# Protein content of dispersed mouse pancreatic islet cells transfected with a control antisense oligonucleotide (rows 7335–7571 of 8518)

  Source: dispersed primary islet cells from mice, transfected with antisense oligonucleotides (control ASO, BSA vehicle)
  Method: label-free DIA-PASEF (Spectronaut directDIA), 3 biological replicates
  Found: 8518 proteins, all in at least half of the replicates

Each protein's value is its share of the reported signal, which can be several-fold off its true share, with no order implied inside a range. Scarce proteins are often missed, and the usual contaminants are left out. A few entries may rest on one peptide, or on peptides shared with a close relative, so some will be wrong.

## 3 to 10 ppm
  Abl1
  Aen
  Ahdc1
  Ahsa2
  Aig1
  Ankrd50
  Apaf1
  Apoe
  Arhgap6
  Arid4a
  Arl6ip6
  Atg4a
  Atg4d
  Atrip
  Bcl2l14
  Blnk
  Bltp2
  Brd9
  Brms1
  Brsk1
  Btc
  C2cd4b
  Ccnk
  Ccnl2
  Cdk15
  Cdkl5
  Cdyl
  Cep104
  Cep290
  Cfap300
  Cilp
  Clcn2
  Cln3
  Cln8
  Clock
  Commd3
  Coq10a
  Coro2a
  Cptp
  Cracdl
  Crem
  Crppa
  Crym
  Ctdspl2
  Cxcl10
  Cyp2s1
  Def8
  Desi2
  Dffb
  Dis3l
  Dmd
  Dnajc28
  Dnlz
  Dnph1
  Dpp10
  Dpy19l1
  Dtx2
  Dynlt3
  Dysf
  Eaf1
  Efr3b
  Ehmt1
  Endov
  Ephb2
  Ercc4
  Eri1
  Ess2
  Fam110a
  Fam193a
  Fam219a
  Fbxo10
  Fez2
  Fgl2
  Fstl1
  Galnt3
  Gfod1
  Gsta2/Gsta1
  H2-M3
  Helb
  Hmgcll1
  Hspg2
  Ica1l
  Ifi205a
  Ifit3b
  Ift88
  Iftap
  Itgb2
  Itgb8
  Jade1
  Kank2
  Katnip
  Kbtbd4
  Kiaa0319
  Lin37
  Llph
  Lmod1
  Lnx1
  Lrrc73
  Lsm5
  Lyrm7
  Map3k11
  Marveld3
  Mbd3
  Med18
  Med19
  Megf9
  Mest
  Mettl18
  Mettl23
  Mga
  Mgat4b
  Miga2
  Misp
  Mlf2
  Mocs1
  Mreg
  Mrfap1
  Mrps18c
  Mterf2
  Mtif3
  Mtr
  Ncoa3
  Ndst2
  Nol4l
  Nop53
  Nr2c1
  Nrp1
  Ntm
  Nubp1
  Oasl2
  Ogfod2
  Pcdhgc3
  Pcgf5
  Pde4a
  Pde7a
  Pdgfrl
  Pdk2
  Pdss2
  Pias2
  Pias4
  Pigl
  Pigv
  Pla2g12a
  Plaat3
  Plekhf2
  Plscr1
  Pnma8a
  Pola2
  Polr3d
  Pop4
  Ppp1r13l
  Pptc7
  Prickle1
  Prkn
  Prr14
  Psd3
  Ptp4a1
  Ptpn21
  Ptprk
  Pwwp4a
  UPF0488 protein C8orf33 homolog (Q3U6N9)
  UPF0489 protein C5orf22 homolog (Q8BGC1)
  Qki
  R3hcc1
  R3hcc1l
  Rab17
  Rab29
  Ralgps2
  Rap2c
  Raph1
  Rasa3
  Rbm12b1
  Rbm28
  Relb
  Rnaseh1
  Rnf10
  Rnf145
  Rpe
  Rsbn1
  S100b
  Scn7a
  Sema3c
  Septin6
  Setx
  Shq1
  Sidt1
  Slain1
  Slc12a4
  Slc15a4
  Slc28a2
  Slc30a4
  Slc4a8
  Sorbs3
  Sp4
  Spout1
  Srebf1
  Srf
  Srp54c
  Stard7
  Stx2
  Sybu
  Taf8
  Tdpoz3
  Tex30
  Tfb2m
  Tgfbr1
  Thap12
  Tle2
  Tmem132b
  Tmem192
  Tmem248
  Tmem70
  Traf3ip1
  Trim67
  Trir
  Tspan5
  Tspyl2
  Ttc13
  Ttc7a
  Uimc1
  Utp25
  Wipf1
  Xpa
  Xylb
  Yaf2
  Yju2
  Zbtb21
  Zbtb3
  Zbtb45
  Zfp14/Zfp82
  Zfp266
  Zfp37
  Zfp384
  Zfp9
  Zfr2
  Zfyve19
  Znf787